# ZDP, Polynucleotide 3'-phosphatase ZDP, Arabidopsis thaliana

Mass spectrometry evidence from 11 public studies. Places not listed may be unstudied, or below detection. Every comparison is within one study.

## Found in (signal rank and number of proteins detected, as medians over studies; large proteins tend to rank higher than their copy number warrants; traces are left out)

- embryo: rank 160 of 1900 (1 study)
- seed: rank 3100 of 7800 (1 study)
- seedling: rank 3000 of 5800 (1 study)
- mature pollen: rank 2500 of 3700 (1 study)
- leaf: rank 3000 of 4300 (1 study)
- whole plant: rank 5900 of 10000 (1 study)

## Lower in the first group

- imbibed (48 h) vs after-ripened seeds, monosomal fraction [seeds of Arabidopsis thaliana accession Cvi-0]: 2-fold (n=3)
- lon1-1 mutant vs wild type Col-0 [8-day-old dark-grown seedlings of Arabidopsis thaliana]: 1.6-fold (n=3)

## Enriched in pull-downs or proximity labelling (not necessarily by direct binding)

- AtGRP7 RNA-bait pull-down vs empty beads [pull-downs with beads from nucleoplasmic protein extract of Arabidopsis thaliana]: 5.7-fold (n=4)
- histone H2B-TurboID pull-down vs nuclear TurboID-YFP control [biotin-labelled streptavidin pull-downs from transgenic Arabidopsis thaliana seedlings expressing nuclear TurboID-YFP]: 4.9-fold (n=3)

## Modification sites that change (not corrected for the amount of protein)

- S322 and/or S325 phosphorylation (Q84JE8): phosphate vs phosphate-starved [Arabidopsis thaliana suspension cell cultures]: 8-fold lower (n=4)